**Homo sapiens KLK11, Kallikrein-11**

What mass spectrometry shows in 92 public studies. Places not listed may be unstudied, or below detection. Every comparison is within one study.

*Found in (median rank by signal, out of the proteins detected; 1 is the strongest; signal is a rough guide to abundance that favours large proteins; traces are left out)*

sweat  rank 79 of 920 (2 studies, 78 to 80)
semen  rank 120 of 1300 (2 studies, 89 to 160)
sputum  rank 180 of 1800 (3 studies, 140 to 240)
stratum corneum  rank 400 of 3500 (1 study)
bronchoalveolar lavage fluid  rank 390 of 1800 (3 studies, 98 to 490)
pheochromocytoma cells  rank 560 of 3600 (1 study)
saliva  rank 260 of 790 (9 studies, middle half 220 to 300)
uterine fluid  rank 500 of 2400 (1 study)
vagina (microbial community with Homo sapiens)  rank 240 of 520 (1 study)
prostate  rank 570 of 2500 (2 studies, 340 to 800)
vitreous humor  rank 270 of 540 (1 study)
bronchoalveolar lavage fluid (Homo sapiens with Severe acute respiratory syndrome coronavirus 2)  rank 350 of 720 (1 study)
aqueous humor  rank 450 of 940 (4 studies, 240 to 800)
organotypic epidermis  rank 1300 of 6700 (1 study)
skin organoid epidermis  rank 1400 of 7100 (1 study)
cerebrospinal fluid  rank 550 of 1100 (10 studies, middle half 490 to 660)
epidermis  rank 590 of 1000 (1 study)
amniotic fluid  rank 790 of 1700 (2 studies, 780 to 790)
esophagus  rank 1200 of 4100 (2 studies, 980 to 1500)
saliva (microbial community with Homo sapiens)  rank 730 of 1200 (2 studies, 510 to 950)
mammary epithelial and breast cancer cell lines  rank 1500 of 4300 (1 study)
urine  rank 1000 of 2000 (3 studies, 640 to 1400)
nasal epithelium ALI culture  rank 1600 of 4300 (1 study)
tear fluid  rank 1600 of 3100 (3 studies, 1200 to 1600)
epidermis of skin equivalent  rank 1800 of 3700 (1 study)
NCI-H660 cells  rank 3100 of 9500 (1 study)
nasal epithelium ALI culture (Homo sapiens with Severe acute respiratory syndrome coronavirus 2)  rank 2100 of 4300 (1 study)
sperm  rank 2300 of 5000 (5 studies, 730 to 4100)
dental plaque (microbial community with Homo sapiens)  rank 1700 of 2500 (1 study)
skin  rank 2100 of 3700 (3 studies, 150 to 2500)
esophageal epithelium  rank 1700 of 2500 (1 study)
transplanted colon organoids  rank 2800 of 6700 (1 study)
TT cells  rank 3400 of 8100 (1 study)
ovarian tumor  rank 3600 of 7700 (2 studies, 3400 to 3900)
colon organoids  rank 3700 of 6800 (1 study)
Merkel cell carcinoma xenograft tumor (Homo sapiens with Mus musculus)  rank 5300 of 11000 (1 study)
jejunal enteroids  rank 4600 of 6700 (1 study)
prostate cancer cells  rank 5500 of 9600 (1 study)
HT-29 cells  rank 5500 of 9400 (2 studies, 4900 to 6100)
head and neck squamous cell carcinoma tumor  rank 6100 of 9200 (1 study)
LS180 cells  rank 6800 of 11000 (1 study)

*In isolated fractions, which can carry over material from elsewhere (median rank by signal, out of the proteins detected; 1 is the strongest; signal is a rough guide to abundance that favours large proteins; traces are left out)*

HCC4018 cells, culture medium  rank 24 of 1500 (1 study)
colorectal cancer organoids, culture medium  rank 90 of 3700 (1 study)
HT-29 cells, culture medium  rank 200 of 2200 (1 study)
COLO 205 cells, culture medium  rank 230 of 2200 (1 study)
AsPC-1 cells, culture medium  rank 180 of 1300 (1 study)
HaCaT cells, culture medium  rank 200 of 1300 (1 study)
bronchial epithelial cells, mucus  rank 420 of 4000 (1 study)
nasal epithelial cells, mucus  rank 550 of 4000 (1 study)
BxPC-3 cells, culture medium  rank 490 of 2600 (1 study)
A549 cells, late endosomes (Homo sapiens with Influenza A virus)  rank 1200 of 7200 (1 study)
A549 cells, early endosomes (Homo sapiens with Influenza A virus)  rank 1600 of 7400 (1 study)

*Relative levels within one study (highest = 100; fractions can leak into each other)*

SUM185PE cells 100, HCC1937 cells 51, MDA-MB-453 cells 38, MDA-MB-468 cells 32, down to HCC1599 cells 24
TT cells 100, SU.86.86 cells 4

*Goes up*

about 26 weeks vs about 20 weeks of gestation — albumin-depleted amniotic fluid from pregnant women — 1.5× (n=7)
about 31-33 weeks vs about 20 weeks of gestation — albumin-depleted amniotic fluid from pregnant women — 3.5× (n=7)
about 31-33 weeks vs about 26 weeks of gestation — albumin-depleted amniotic fluid from pregnant women — 2.2× (n=7)
hydrogen peroxide (2 h, lysed 24 h later) vs untreated — proliferative early-passage human IMR90 lung fibroblasts — 2× (n=3)
differentiation time point 10 vs time point 1 — human iPSC-derived NGN2-induced glutamatergic neurons — 3.2× (n=2)
basal-out suspension culture vs Matrigel culture, both in differentiation medium for 6 days — human jejunal enteroids derived from adult stem cells — 2.8× (n=4)
abrocitinib 4 weeks vs before treatment, lesional skin — skin tape strips from adults with moderate-to-severe atopic dermatitis, abrocitinib arm — 2.7× (n=11)
primary ciliary dyskinesia vs cystic fibrosis before therapy — sputum of adults and adolescents — 2.7× (n=29)

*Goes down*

subarachnoid hemorrhage vs control — cerebrospinal fluid from human patients — 1.4× (n=4)
active eosinophilic esophagitis vs controls without active disease — esophageal biopsies from people — 1.6× (n=15)
SARS-CoV-2 infection (72 h) vs mock infection — primary human nasal epithelial cells differentiated at air-liquid interface — 1.7× (n=6)